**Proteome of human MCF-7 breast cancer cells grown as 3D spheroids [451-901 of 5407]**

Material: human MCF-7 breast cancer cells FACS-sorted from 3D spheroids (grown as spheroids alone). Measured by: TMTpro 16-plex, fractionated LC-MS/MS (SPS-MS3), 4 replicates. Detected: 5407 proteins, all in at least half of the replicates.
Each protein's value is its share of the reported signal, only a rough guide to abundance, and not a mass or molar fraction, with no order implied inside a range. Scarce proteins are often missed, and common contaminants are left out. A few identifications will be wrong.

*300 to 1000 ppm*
• ATP-binding cassette sub-family E member 1 (ABCE1)
• ATP-binding cassette sub-family F member 1 (ABCF1)
• Active breakpoint cluster region-related protein (ABR)
• Cytosolic acyl coenzyme A thioester hydrolase (ACOT7)
• Alpha-centractin (ACTR1A)
• Actin-related protein 2 (ACTR2)
• Alcohol dehydrogenase class-3 (ADH5)
• Activity-dependent neuroprotector homeobox protein (ADNP)
• RAC-alpha serine/threonine-protein kinase (AKT1)
• AMP deaminase 2 (AMPD2)
• Ankyrin-3 (ANK3)
• Ankyrin repeat and KH domain-containing protein 1 (ANKHD1)
• AP-2 complex subunit mu (AP2M1)
• Adenine phosphoribosyltransferase (APRT)
• Coatomer subunit delta (ARCN1)
• ADP-ribosylation factor 1 (ARF1)
• AT-rich interactive domain-containing protein 1A (ARID1A)
• Sodium/potassium-transporting ATPase subunit alpha-1 (ATP1A1)
• Bromodomain-containing protein 4 (BRD4)
• Calcium-binding protein 39 (CAB39)
• Calcium/calmodulin-dependent protein kinase type II subunit beta (CAMK2B)
• Histone-arginine methyltransferase CARM1 (CARM1)
• Cystathionine beta-synthase (CBS)
• Coiled-coil and C2 domain-containing protein 1A (CC2D1A)
• Cell cycle and apoptosis regulator protein 2 (CCAR2)
• Coiled-coil domain-containing protein 93 (CCDC93)
• T-complex protein 1 subunit gamma (CCT3)
• T-complex protein 1 subunit zeta (CCT6A)
• T-complex protein 1 subunit eta (CCT7)
• CD2-associated protein (CD2AP)
• Cell division cycle 5-like protein (CDC5L)
• Protein CDV3 homolog (CDV3)
• CUGBP Elav-like family member 1 (CELF1)
• Charged multivesicular body protein 2a (CHMP2A)
• Chloride intracellular channel protein 4 (CLIC4)
• Clathrin light chain B (CLTB)
• UMP-CMP kinase (CMPK1)
• Cap-specific mRNA (nucleoside-2'-O-)-methyltransferase 1 (CMTR1)
• Cytosolic non-specific dipeptidase (CNDP2)
• COP9 signalosome complex subunit 5 (COPS5)
• Coatomer subunit zeta-1 (COPZ1)
• Coronin-1B (CORO1B)
• Cleavage and polyadenylation specificity factor subunit 6 (CPSF6)
• Tyrosine-protein kinase CSK (CSK)
• Casein kinase I isoform alpha (CSNK1A1)
• Cleavage stimulation factor subunit 3 (CSTF3)
• Cystathionine gamma-lyase (CTH)
• Catenin alpha-2 (CTNNA2)
• DDB1- and CUL4-associated factor 7 (DCAF7)
• Serine/threonine-protein kinase DCLK1 (DCLK1)
• Probable ATP-dependent RNA helicase DDX23 (DDX23)
• ATP-dependent RNA helicase DHX8 (DHX8)
• DnaJ homolog subfamily C member 7 (DNAJC7)
• Dynamin-1-like protein (DNM1L)
• Cytoplasmic dynein 1 intermediate chain 2 (DYNC1I2)
• Cytoplasmic dynein 1 light intermediate chain 1 (DYNC1LI1)
• Proteasome adapter and scaffold protein ECM29 (ECPAS)
• Elongation factor 1-alpha 1 (EEF1A1)
• EF-hand domain-containing protein D2 (EFHD2)
• EH domain-containing protein 1 (EHD1)
• Eukaryotic translation initiation factor 2 subunit 2 (EIF2S2)
• Eukaryotic translation initiation factor 3 subunit C (EIF3C)
• Eukaryotic translation initiation factor 3 subunit F (EIF3F)
• Eukaryotic translation initiation factor 4 gamma 2 (EIF4G2)
• Eukaryotic translation initiation factor 4H (EIF4H)
• Eukaryotic translation initiation factor 5A-1 (EIF5A)
• Protein enabled homolog (ENAH)
• Epidermal growth factor receptor substrate 15-like 1 (EPS15L1)
• ERO1-like protein alpha (ERO1A)
• Extended synaptotagmin-1 (ESYT1)
• Exocyst complex component 1 (EXOC1)
• Phenylalanine--tRNA ligase alpha subunit (FARSA)
• Phenylalanine--tRNA ligase beta subunit (FARSB)
• Peptidyl-prolyl cis-trans isomerase FKBP3 (FKBP3)
• Peptidyl-prolyl cis-trans isomerase FKBP5 (FKBP5)
• pre-rRNA 2'-O-ribose RNA methyltransferase FTSJ3 (FTSJ3)
• RNA-binding protein FUS (FUS)
• RNA-binding protein FXR1 (FXR1)
• GTPase-activating protein and VPS9 domain-containing protein 1 (GAPVD1)
• Trifunctional purine biosynthetic protein adenosine-3 (GART)
• GRIP and coiled-coil domain-containing protein 2 (GCC2)
• Glutamine--fructose-6-phosphate aminotransferase [isomerizing] 1 (GFPT1)
• Gamma-glutamyl hydrolase (GGH)
• GRB10-interacting GYF protein 2 (GIGYF2)
• Golgi apparatus protein 1 (GLG1)
• GMP synthase [glutamine-hydrolyzing] (GMPS)
• Guanine nucleotide-binding protein G(s) subunit alpha isoforms XLas (GNAS)
• Glucosamine-6-phosphate deaminase 1 (GNPDA1)
• Golgi reassembly-stacking protein 2 (GORASP2)
• Glycerol-3-phosphate dehydrogenase, mitochondrial (GPD2)
• General transcription factor 3C polypeptide 1 (GTF3C1)
• Histone H2A type 1-C (H2AC6)
• Histone H2A.J (H2AJ)
• Trifunctional enzyme subunit beta, mitochondrial (HADHB)
• Histone deacetylase 2 (HDAC2)
• Heme-binding protein 1 (HEBP1)
• Adenosine 5'-monophosphoramidase HINT1 (HINT1)
• Heterogeneous nuclear ribonucleoprotein H3 (HNRNPH3)
• Hypoxanthine-guanine phosphoribosyltransferase (HPRT1)
• Peroxisomal multifunctional enzyme type 2 (HSD17B4)
• Heat shock 70 kDa protein 6 (HSPA6)
• Inverted formin-2 (INF2)
• IST1 homolog (IST1)
• Intersectin-2 (ITSN2)
• Lysine-specific histone demethylase 1A (KDM1A)
• Kinesin light chain 2 (KLC2)
• Serine beta-lactamase-like protein LACTB, mitochondrial (LACTB)
• Ladinin-1 (LAD1)
• La-related protein 1 (LARP1)
• Galectin-3 (LGALS3)
• LLGL scribble cell polarity complex component 2 (LLGL2)
• Lipopolysaccharide-responsive and beige-like anchor protein (LRBA)
• E3 ubiquitin-protein ligase LRSAM1 (LRSAM1)
• U6 snRNA-associated Sm-like protein LSm2 (LSM2)
• Dual specificity mitogen-activated protein kinase kinase 2 (MAP2K2)
• Mitogen-activated protein kinase 3 (MAPK3)
• Microtubule-associated protein RP/EB family member 1 (MAPRE1)
• Microtubule-associated protein tau (MAPT)
• Methionine--tRNA ligase, cytoplasmic (MARS1)
• DNA replication licensing factor MCM3 (MCM3)
• Malate dehydrogenase, cytoplasmic (MDH1)
• RNA N(6)-adenosine-methyltransferase METTL16 (METTL16)
• MAGUK p55 subfamily member 7 (MPP7)
• Large ribosomal subunit protein uL15m (MRPL15)
• DNA mismatch repair protein Msh2 (MSH2)
• Major vault protein (MVP)
• MYG1 exonuclease (MYG1)
• Unconventional myosin-Ib (MYO1B)
• Unconventional myosin-Ic (MYO1C)
• Unconventional myosin-Va (MYO5A)
• Nascent polypeptide-associated complex subunit alpha, muscle-specific form (NACA)
• N-acetyl-D-glucosamine kinase (NAGK)
• Nucleosome assembly protein 1-like 4 (NAP1L4)
• NADH-ubiquinone oxidoreductase 75 kDa subunit, mitochondrial (NDUFS1)
• Negative elongation factor B (NELFB)
• Neurolysin, mitochondrial (NLN)
• Nuclear protein localization protein 4 homolog (NPLOC4)
• RNA cytosine C(5)-methyltransferase NSUN2 (NSUN2)
• 5'-nucleotidase domain-containing protein 1 (NT5DC1)
• Nuclear ubiquitous casein and cyclin-dependent kinase substrate 1 (NUCKS1)
• Cleavage and polyadenylation specificity factor subunit 5 (NUDT21)
• Nuclear pore complex protein Nup93 (NUP93)
• Nuclear pore complex protein Nup98-Nup96 (NUP98)
• 2-oxoglutarate dehydrogenase complex component E1 (OGDH)
• Oxysterol-binding protein 1 (OSBP)
• RNA polymerase II-associated factor 1 homolog (PAF1)
• Platelet-activating factor acetylhydrolase IB subunit beta (PAFAH1B1)
• Serine/threonine-protein kinase PAK 2 (PAK2)
• Bifunctional 3'-phosphoadenosine 5'-phosphosulfate synthase 1 (PAPSS1)
• Parkinson disease protein 7 (PARK7)
• Pyruvate carboxylase, mitochondrial (PC)
• Proliferating cell nuclear antigen (PCNA)
• 28 kDa heat- and acid-stable phosphoprotein (PDAP1)
• Protein disulfide-isomerase A6 (PDIA6)
• Phosphatidylethanolamine-binding protein 1 (PEBP1)
• ATP-dependent 6-phosphofructokinase, muscle type (PFKM)
• Phosphoglycerate mutase 1 (PGAM1)
• Presequence protease, mitochondrial (PITRM1)
• Plakophilin-3 (PKP3)
• Pinin (PNN)
• Polyribonucleotide nucleotidyltransferase 1, mitochondrial (PNPT1)
• Amidophosphoribosyltransferase (PPAT)
• Liprin-alpha-1 (PPFIA1)
• Protein phosphatase 1G (PPM1G)
• RelA-associated inhibitor (PPP1R13L)
• Serine/threonine-protein phosphatase 2A catalytic subunit beta isoform (PPP2CB)
• Serine/threonine-protein phosphatase 4 regulatory subunit 3B (PPP4R3B)
• Serine/threonine-protein phosphatase 6 regulatory subunit 3 (PPP6R3)
• cAMP-dependent protein kinase type I-beta regulatory subunit (PRKAR1B)
• Protein arginine N-methyltransferase 1 (PRMT1)
• U4/U6 small nuclear ribonucleoprotein Prp31 (PRPF31)
• Pre-mRNA-processing factor 40 homolog A (PRPF40A)
• Pre-mRNA-processing factor 6 (PRPF6)
• Proteasome subunit alpha type-7 (PSMA7)
• 26S proteasome non-ATPase regulatory subunit 14 (PSMD14)
• 26S proteasome non-ATPase regulatory subunit 3 (PSMD3)
• Polypyrimidine tract-binding protein 1 (PTBP1)
• Serine/threonine-protein phosphatase 2A activator (PTPA)
• Tyrosine-protein phosphatase non-receptor type 23 (PTPN23)
• Pseudouridylate synthase 7 homolog (PUS7)
• Apoptosis-associated speck-like protein containing a CARD (PYCARD)
• Ras-related protein Rab-10 (RAB10)
• Ras-related protein Rab-14 (RAB14)
• Ras-related protein Rab-18 (RAB18)
• Ras-related protein Rab-6A (RAB6A)
• Rab GTPase-activating protein 1 (RABGAP1)
• Small ribosomal subunit protein RACK1 (RACK1)
• RNA-binding protein Raly (RALY)
• Arginine--tRNA ligase, cytoplasmic (RARS1)
• Histone-binding protein RBBP4 (RBBP4)
• RNA-binding protein 12 (RBM12)
• RNA-binding protein 14 (RBM14)
• RNA binding motif protein, X-linked-like-1 (RBMXL1)
• Transcription factor p65 (RELA)
• Regulator of microtubule dynamics protein 1 (RMDN1)
• E3 ubiquitin-protein ligase BRE1A (RNF20)
• E3 ubiquitin-protein ligase RNF213 (RNF213)
• Aminopeptidase B (RNPEP)
• Rho-associated protein kinase 2 (ROCK2)
• Replication protein A 70 kDa DNA-binding subunit (RPA1)
• Large ribosomal subunit protein eL13 (RPL13)
• Large ribosomal subunit protein eL15 (RPL15)
• Large ribosomal subunit protein eL21 (RPL21)
• Large ribosomal subunit protein eL27 (RPL27)
• Large ribosomal subunit protein uL4 (RPL4)
• Large ribosomal subunit protein uL30 (RPL7)
• Regulation of nuclear pre-mRNA domain-containing protein 2 (RPRD2)
• Small ribosomal subunit protein uS8 (RPS15A)
• Small ribosomal subunit protein eS19 (RPS19)
• Small ribosomal subunit protein eS21 (RPS21)
• Small ribosomal subunit protein uS4 (RPS9)
• Remodeling and spacing factor 1 (RSF1)
• RNA polymerase-associated protein RTF1 homolog (RTF1)
• RUN and FYVE domain-containing protein 1 (RUFY1)
• RuvB-like 2 (RUVBL2)
• Protein S100-A11 (S100A11)
• Protein S100-A13 (S100A13)
• Scaffold attachment factor B2 (SAFB2)
• U4/U6.U5 tri-snRNP-associated protein 1 (SART1)
• Scinderin (SCIN)
• SCY1-like protein 2 (SCYL2)
• SEC23-interacting protein (SEC23IP)
• Protein transport protein Sec24C (SEC24C)
• Protein transport protein Sec31A (SEC31A)
• Methanethiol oxidase (SELENBP1)
• Septin-8 (SEPTIN8)
• Serpin B6 (SERPINB6)
• Splicing factor 1 (SF1)
• Splicing factor 3A subunit 2 (SF3A2)
• STE20-like serine/threonine-protein kinase (SLK)
• Structural maintenance of chromosomes protein 1A (SMC1A)
• Small nuclear ribonucleoprotein-associated proteins B and B' (SNRPB)
• Small nuclear ribonucleoprotein Sm D3 (SNRPD3)
• SNW domain-containing protein 1 (SNW1)
• Sorting nexin-3 (SNX3)
• Sorting nexin-6 (SNX6)
• Protein SON (SON)
• Spermidine synthase (SRM)
• Signal recognition particle subunit SRP54 (SRP54)
• Serrate RNA effector molecule homolog (SRRT)
• Serine/arginine-rich splicing factor 2 (SRSF2)
• Serine/arginine-rich splicing factor 6 (SRSF6)
• Hsc70-interacting protein (ST13)
• Signal transducer and activator of transcription 3 (STAT3)
• Serine/threonine-protein kinase 3 (STK3)
• Serine-threonine kinase receptor-associated protein (STRAP)
• E3 ubiquitin-protein ligase CHIP (STUB1)
• SURP and G-patch domain-containing protein 1 (SUGP1)
• Supervillin (SVIL)
• Synapse-associated protein 1 (SYAP1)
• Threonine--tRNA ligase 1, cytoplasmic (TARS1)
• T-complex protein 1 subunit alpha (TCP1)
• Telomeric repeat-binding factor 2-interacting protein 1 (TERF2IP)
• Talin-2 (TLN2)
• TATA element modulatory factor (TMF1)
• Lamina-associated polypeptide 2, isoform alpha (TMPO)
• TP53-binding protein 1 (TP53BP1)
• Transformer-2 protein homolog alpha (TRA2A)
• Thyroid receptor-interacting protein 11 (TRIP11)
• CCA tRNA nucleotidyltransferase 1, mitochondrial (TRNT1)
• Elongation factor Tu, mitochondrial (TUFM)
• Alpha-taxilin (TXLNA)
• U2 snRNP-associated SURP motif-containing protein (U2SURP)
• Uveal autoantigen with coiled-coil domains and ankyrin repeats (UACA)
• Ubiquitin-like modifier-activating enzyme 5 (UBA5)
• SUMO-conjugating enzyme UBC9 (UBE2I)
• Ubiquitin-conjugating enzyme E2 L3 (UBE2L3)
• (E3-independent) E2 ubiquitin-conjugating enzyme (UBE2O)
• Ubiquitin domain-containing protein UBFD1 (UBFD1)
• Ubiquitin recognition factor in ER-associated degradation protein 1 (UFD1)
• Uridine 5'-monophosphate synthase (UMPS)
• Cytochrome b-c1 complex subunit 2, mitochondrial (UQCRC2)
• Vasodilator-stimulated phosphoprotein (VASP)
• Intermembrane lipid transfer protein VPS13C (VPS13C)
• Vacuolar protein sorting-associated protein 4B (VPS4B)
• Y-box-binding protein 3 (YBX3)
• 14-3-3 protein gamma (YWHAG)
• 14-3-3 protein eta (YWHAH)
• Zinc finger CCCH domain-containing protein 14 (ZC3H14)
• Zinc finger RNA-binding protein (ZFR)
• MYND-type zinc finger-containing chromatin reader ZMYND8 (ZMYND8)

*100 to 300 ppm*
• A0A590UJN4
• Acetoacetyl-CoA synthetase (AACS)
• ATP-binding cassette sub-family F member 3 (ABCF3)
• Cytoplasmic aconitate hydratase (ACO1)
• Anterior gradient protein 3 (AGR3)
• AH receptor-interacting protein (AIP)
• A-kinase anchor protein 13 (AKAP13)
• Rabankyrin-5 (ANKFY1)
• Barrier-to-autointegration factor (BANF1)
• 2-oxoisovalerate dehydrogenase subunit alpha, mitochondrial (BCKDHA)
• Dual E2 ubiquitin-conjugating enzyme/E3 ubiquitin-protein ligase BIRC6 (BIRC6)
• Nucleosome-remodeling factor subunit BPTF (BPTF)
• Mitotic checkpoint protein BUB3 (BUB3)
• Complement C3 (C3)
• Carbonic anhydrase 2 (CA2)
• Adenylyl cyclase-associated protein 2 (CAP2)
• Macrophage-capping protein (CAPG)
• Chromobox protein homolog 1 (CBX1)
• Conserved oligomeric Golgi complex subunit 5 (COG5)
• Coronin-7 (CORO7)
• Carnitine O-palmitoyltransferase 2, mitochondrial (CPT2)
• Casein kinase II subunit alpha' (CSNK2A2)
• RNA polymerase-associated protein CTR9 homolog (CTR9)
• Cullin-1 (CUL1)
• CYFIP-related Rac1 interactor B (CYRIB)
• CXXC motif containing zinc binding protein (CZIB)
• Drebrin-like protein (DBNL)
• ATP-dependent RNA helicase DDX1 (DDX1)
• Probable ATP-dependent RNA helicase DDX27 (DDX27)
• DENN domain-containing protein 4C (DENND4C)
• H/ACA ribonucleoprotein complex subunit DKC1 (DKC1)
• DnaJ homolog subfamily C member 13 (DNAJC13)
• Dedicator of cytokinesis protein 7 (DOCK7)
• Enoyl-CoA delta isomerase 1, mitochondrial (ECI1)
• Elongation factor 1-beta (EEF1B2)
• Elongation factor-like GTPase 1 (EFL1)
• Translation initiation factor eIF2B subunit alpha (EIF2B1)
• Eukaryotic translation initiation factor 3 subunit D (EIF3D)
• Eukaryotic translation initiation factor 3 subunit G (EIF3G)
• Eukaryotic translation initiation factor 3 subunit L (EIF3L)
• Eukaryotic translation initiation factor 4 gamma 3 (EIF4G3)
• Zinc phosphodiesterase ELAC protein 2 (ELAC2)
• Band 4.1-like protein 1 (EPB41L1)
• Epidermal growth factor receptor substrate 15 (EPS15)
• Epidermal growth factor receptor kinase substrate 8 (EPS8)
• Epidermal growth factor receptor kinase substrate 8-like protein 1 (EPS8L1)
• ELKS/Rab6-interacting/CAST family member 1 (ERC1)
• RNA-binding protein EWS (EWSR1)
• Exocyst complex component 7 (EXOC7)
• Protein FAM91A1 (FAM91A1)
• NADPH:adrenodoxin oxidoreductase, mitochondrial (FDXR)
• Flap endonuclease 1 (FEN1)
• Protein flightless-1 homolog (FLII)
• FYVE and coiled-coil domain-containing protein 1 (FYCO1)
• Golgi-specific brefeldin A-resistance guanine nucleotide exchange factor 1 (GBF1)
• Glutaryl-CoA dehydrogenase, mitochondrial (GCDH)
• Gamma-glutamylcyclotransferase (GGCT)
• Growth factor receptor-bound protein 2 (GRB2)
• Glyoxylate reductase/hydroxypyruvate reductase (GRHPR)
• Glutathione S-transferase kappa 1 (GSTK1)
• General transcription factor 3C polypeptide 4 (GTF3C4)
• General transcription factor 3C polypeptide 5 (GTF3C5)
• Heterogeneous nuclear ribonucleoprotein A0 (HNRNPA0)
• HCLS1-binding protein 3 (HS1BP3)
• Isocitrate dehydrogenase [NAD] subunit alpha, mitochondrial (IDH3A)
• Integrator complex subunit 13 (INTS13)
• Importin-7 (IPO7)
• Interferon regulatory factor 3 (IRF3)
• Integrin beta-1 (ITGB1)
• Kinesin light chain 1 (KLC1)
• Kinesin light chain 4 (KLC4)
• Importin subunit alpha-3 (KPNA4)
• DNA ligase 1 (LIG1)
• Lon protease homolog, mitochondrial (LONP1)
• Core histone macro-H2A.2 (MACROH2A2)
• Protein mago nashi homolog 2 (MAGOHB)
• Microfibrillar-associated protein 1 (MFAP1)
• Proliferation marker protein Ki-67 (MKI67)
• Myosin phosphatase Rho-interacting protein (MPRIP)
• mRNA turnover protein 4 homolog (MRTO4)
• DNA mismatch repair protein Msh6 (MSH6)
• Exosome RNA helicase MTR4 (MTREX)
• Diphosphomevalonate decarboxylase (MVD)
• Myosin light chain kinase, smooth muscle (MYLK)
• Unconventional myosin-XVIIIa (MYO18A)
• Glutamine-dependent NAD(+) synthetase (NADSYN1)
• N-acetylneuraminate-9-phosphate synthase (NANS)
• RNA cytidine acetyltransferase (NAT10)
• Neurobeachin (NBEA)
• Nuclear cap-binding protein subunit 1 (NCBP1)
• Nck-associated protein 1 (NCKAP1)
• NADH dehydrogenase [ubiquinone] iron-sulfur protein 3, mitochondrial (NDUFS3)
• Protein Niban 2 (NIBAN2)
• Omega-amidase NIT2 (NIT2)
• 60S ribosomal export protein NMD3 (NMD3)
• Protein O-GlcNAcase (OGA)
• Polyadenylate-binding protein-interacting protein 1 (PAIP1)
• Phenazine biosynthesis-like domain-containing protein (PBLD)
• Myomegalin (PDE4DIP)
• Phosphoglucomutase-1 (PGM1)
• Phosphopentomutase (PGM2)
• 14 kDa phosphohistidine phosphatase (PHPT1)
• Peptidyl-prolyl cis-trans isomerase NIMA-interacting 4 (PIN4)
• 1-phosphatidylinositol 4,5-bisphosphate phosphodiesterase gamma-1 (PLCG1)
• Pyridoxine-5'-phosphate oxidase (PNPO)
• Pogo transposable element with ZNF domain (POGZ)
• DNA-directed RNA polymerase II subunit RPB2 (POLR2B)
• Inorganic pyrophosphatase 2, mitochondrial (PPA2)
• Prolyl endopeptidase (PREP)
• U4/U6 small nuclear ribonucleoprotein Prp3 (PRPF3)
• Protein PRRC2C (PRRC2C)
• Proteasome subunit alpha type-6 (PSMA6)
• 26S proteasome non-ATPase regulatory subunit 13 (PSMD13)
• 26S proteasome non-ATPase regulatory subunit 8 (PSMD8)
• Proteasome activator complex subunit 3 (PSME3)
• Prostaglandin reductase 1 (PTGR1)
• Receptor-type tyrosine-protein phosphatase F (PTPRF)
• Peptidyl-tRNA hydrolase (PTRH1)
• Rab11 family-interacting protein 1 (RAB11FIP1)
• Rab3 GTPase-activating protein non-catalytic subunit (RAB3GAP2)
• Rab-like protein 6 (RABL6)
• Ras-related protein Rap-1A (RAP1A)
• Ribonucleoprotein PTB-binding 1 (RAVER1)
• RNA-binding protein 12B (RBM12B)
• E3 ubiquitin-protein ligase BRE1B (RNF40)
• Large ribosomal subunit protein uL13 (RPL13A)
• Large ribosomal subunit protein uL22 (RPL17)
• Large ribosomal subunit protein eL24 (RPL24)
• Large ribosomal subunit protein uL3 (RPL3)
• Large ribosomal subunit protein eL33 (RPL35A)
• Large ribosomal subunit protein uL6 (RPL9)
• Ribosomal protein S6 kinase beta-1 (RPS6KB1)
• Ribosome-binding protein 1 (RRBP1)
• Retrotransposon Gag-like protein 8C (RTL8C)
• RuvB-like 1 (RUVBL1)
• Sec1 family domain-containing protein 1 (SCFD1)
• Septin-11 (SEPTIN11)
• Septin-2 (SEPTIN2)
• Adapter SH3BGRL (SH3BGRL)
• Serine hydroxymethyltransferase, cytosolic (SHMT1)
• SWI/SNF-related matrix-associated actin-dependent regulator of chromatin subfamily A member 4 (SMARCA4)
• Structural maintenance of chromosomes flexible hinge domain-containing protein 1 (SMCHD1)
• Nonsense-mediated mRNA decay factor SMG9 (SMG9)
• WD40 repeat-containing protein SMU1 (SMU1)
• Small nuclear ribonucleoprotein Sm D2 (SNRPD2)
• Sorting nexin-27 (SNX27)
• Signal recognition particle subunit SRP68 (SRP68)
• Serine/arginine-rich splicing factor 10 (SRSF10)
• Testin (TES)
• Thimet oligopeptidase (THOP1)
• tRNA (guanine(6)-N(2))-methyltransferase THUMP3 (THUMPD3)
• Nucleolysin TIAR (TIAL1)
• Tight junction protein 2 (TJP2)
• Tight junction protein ZO-3 (TJP3)
• Telomerase RNA component interacting RNase (TRIR)
• Tubulin beta-6 chain (TUBB6)
• Thioredoxin domain-containing protein 5 (TXNDC5)
• Thioredoxin reductase 1, cytoplasmic (TXNRD1)
• Ubiquitin-conjugating enzyme E2 variant 1 (UBE2V1)
• Ubiquitin carboxyl-terminal hydrolase isozyme L3 (UCHL3)
• Ubiquitin-fold modifier-conjugating enzyme 1 (UFC1)
• Ubiquitin carboxyl-terminal hydrolase 14 (USP14)
• Ubiquitin carboxyl-terminal hydrolase 47 (USP47)
• Ubiquitin carboxyl-terminal hydrolase 9X (USP9X)
• U3 small nucleolar RNA-associated protein 14 homolog A (UTP14A)
• Synaptic vesicle membrane protein VAT-1 homolog (VAT1)
• WASH complex subunit 2A (WASHC2A)
• WD repeat-containing protein 1 (WDR1)
• WD repeat-containing protein 44 (WDR44)
• Zinc finger CCCH-type antiviral protein 1 (ZC3HAV1)